Title: Adcy5, Adenylate cyclase type 5 in Mus musculus

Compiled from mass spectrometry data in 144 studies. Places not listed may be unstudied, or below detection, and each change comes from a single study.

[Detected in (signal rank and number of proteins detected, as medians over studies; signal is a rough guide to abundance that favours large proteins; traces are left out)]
- striatum	no. 360 of 4700 (11 studies, middle half 290 to 510)
- caudate putamen	no. 380 of 1500 (1 study)
- frontal cortex	no. 960 of 5400 (2 studies, 770 to 1200)
- nucleus accumbens	no. 540 of 1700 (4 studies, 280 to 670)
- thalamus	no. 1300 of 8800 (1 study)
- aortic root	no. 860 of 2400 (1 study)
- cerebral cortex	no. 1400 of 6500 (8 studies, middle half 1100 to 3000)
- brain	no. 1500 of 5500 (36 studies, middle half 1100 to 2100)
- corpus callosum	no. 1500 of 5100 (2 studies, 950 to 2000)
- thoracic aorta	no. 2000 of 7900 (1 study)
- olfactory bulb	no. 1700 of 5200 (2 studies, 900 to 2500)
- superior mesenteric artery	no. 1200 of 2400 (1 study)
- aorta	no. 1700 of 4400 (3 studies, 920 to 2500)
- circle of Willis	no. 1600 of 4000 (1 study)
- cortex	no. 1700 of 4200 (3 studies, 1000 to 4300)
- nucleus pulposus	no. 2000 of 4300 (1 study)
- gonadal adipose tissue	no. 2500 of 6400 (1 study)
- forebrain	no. 2200 of 4700 (2 studies, 1200 to 3200)
- prefrontal cortex	no. 2600 of 6200 (3 studies, 2200 to 2900)
- gonadal white adipocytes	no. 2900 of 7600 (1 study)
- hippocampus	no. 2400 of 4800 (27 studies, middle half 1800 to 2900)
- hippocampal neurons	no. 3000 of 7300 (2 studies, 2400 to 3600)
- ventral tegmental area	no. 2000 of 3200 (1 study)
- hypothalamus	no. 3000 of 6700 (4 studies, 2200 to 3300)
- subcutaneous adipose tissue	no. 3600 of 8700 (1 study)
- cerebellum	no. 3100 of 6600 (3 studies, 2900 to 4400)
- cortical neurons	no. 3400 of 7700 (2 studies, 2900 to 4000)
- visceral adipose tissue	no. 3800 of 8700 (1 study)
- cultured hippocampal neurons	no. 3000 of 4400 (1 study)
- subcutaneous white adipose tissue	no. 3500 of 6100 (3 studies, 2700 to 3600)
- primary neurons	no. 4500 of 9200 (1 study)
- dentate gyrus	no. 3300 of 4700 (1 study)
- colon	no. 4000 of 6800 (2 studies, 2900 to 5100)
- stomach	no. 4400 of 7400 (2 studies, 3700 to 5200)
- hippocampal graft (Homo sapiens with Mus musculus)	no. 4700 of 7600 (1 study)
- adipose tissue	no. 4300 of 6500 (1 study)
- retina	no. 4600 of 7300 (1 study)
- spleen	no. 4700 of 7400 (2 studies, 4100 to 5400)
- large intestine	no. 4900 of 7300 (1 study)
- brown adipose tissue	no. 5200 of 7900 (1 study)
- lung	no. 5900 of 9400 (2 studies, 5600 to 6100)

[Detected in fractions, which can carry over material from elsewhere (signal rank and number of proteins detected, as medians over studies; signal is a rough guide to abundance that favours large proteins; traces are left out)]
- striatum, synaptosomes	no. 240 of 7800 (1 study)
- forebrain, integral membranes	no. 240 of 1900 (1 study)
- cerebral cortex, synaptoneurosomes	no. 540 of 8600 (1 study)
- striatum, synaptic membranes	no. 300 of 2700 (2 studies, 290 to 310)
- brain, membranes	no. 370 of 3900 (3 studies, 330 to 660)
- striatum synaptosomes, synaptosomes	no. 410 of 2500 (1 study)
- frontal cortex, synaptosomes	no. 570 of 2800 (1 study)
- hippocampus, autophagic vesicles	no. 510 of 1800 (1 study)
- brain, synaptic vesicles	no. 720 of 3100 (1 study)
- cerebral cortex, synaptosomes	no. 1200 of 6400 (2 studies, 910 to 1600)
- brain, extracellular vesicles	no. 1100 of 3700 (1 study)
- hippocampus, synaptosomes	no. 1400 of 5000 (1 study)

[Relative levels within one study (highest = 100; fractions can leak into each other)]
- brain 100, liver 31, kidney 25
- brain 100, kidney 22, liver 16
- brain 100, gonadal adipose tissue 79, subcutaneous white adipose tissue 70, stomach 49, down to lung 14
- striatum 100, frontal cortex 61, olfactory bulb 45, tectum 30, down to cerebellum 6

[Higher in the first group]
- brain of C57BL/6J mice | 4 weeks vs 1 week of age | 2.6× (n=9)
- subcutaneous white adipose tissue of adult male C57BL/6 mice | high-fat diet vs control diet | 1.8× (n=6)
- subcutaneous white adipose tissue of adult male C57BL/6 mice | high-fat diet in low responders vs control diet | 1.7× (n=5)

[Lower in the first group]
- aorta of Ldlr-deficient mice | high-fat diet vs regular chow diet, 6 months | 2.1× (n=4)
- whole aorta of Srf-floxed mice treated with tamoxifen | smooth muscle Srf knockout vs Cre-negative control | 1.8× (n=6)
- decellularized extracellular matrix of colon from mice | DSS colitis day 10 vs healthy | 5.6× (n=5)
- decellularized extracellular matrix of colon from mice | DSS colitis day 38 vs healthy | 5× (n=5)
- corpus callosum of mice | lysolecithin lesion at 7 dpi vs no injection | 1.5× (n=4)
- medium conditioned for 24 h by gonadal white adipose tissue adipocytes from high-fat-diet-fed mice | medium from Atg7 knockout adipocytes vs medium from wild type adipocytes, both on high-fat diet | 3.8× (n=4)
- lung tissue of mice | bleomycin-induced fibrosis at day 28 vs healthy day 0 | 1.7× (n=4)
- right ventricle of mice | Pkp2 conditional knockout vs control | 1.4× (n=5)
- striatum of mice | R6/2 vs non-carrier, both with astrocyte-targeted ZFP | 4.3× (n=3)
- subcutaneous white adipose tissue of male C57BL/6J mice | cold (5 °C) vs thermoneutral (30 °C), 3 weeks | 1.8× (n=5)

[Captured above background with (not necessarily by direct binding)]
- streptavidin pull-downs of biotinylated proteins from isolated cortical blood vessels of adult mice with astrocyte-specific AAV expression | astrocyte TurboID endfoot pull-down vs tdTomato control pull-down, both LPS-injected | quantified only in TurboID LPS (n=3)

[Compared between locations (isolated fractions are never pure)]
- Mus musculus | isolated brain endothelial cells vs full brain tissue | 63× lower (n=4)
- Mus musculus synaptic membranes | cerebellum vs hippocampus, males | 2.2× lower (n=4)
- Mus musculus | cerebellum vs frontal cortex | 8.6× lower (n=8)
- Mus musculus | kidney vs brain | 4× lower (n=2)
- Mus musculus | kidney vs brain | 4.6× lower (n=2)
- Mus musculus | liver vs brain | 3.2× lower (n=2)
- Mus musculus | liver vs brain | 6.2× lower (n=2)

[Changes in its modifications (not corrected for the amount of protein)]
- S137 phosphorylation (P84309): cortex of 4-6 week-old mice | TrkC D240A;D242A knock-in vs wild type | 1.6× lower (n=4)
- S156 phosphorylation (P84309): quiescent primary lung fibroblasts from mice, grown to confluence in culture | 32 °C vs 37 °C, both in 350 mOsm/l medium | 1.6× higher (n=2)
- T62 phosphorylation (P84309): cultured hippocampal neurons from mouse embryos (DIV21) | high KCl (56 mM, 5 min) vs low KCl (5.6 mM, 5 min) | 1.9× lower (n=4)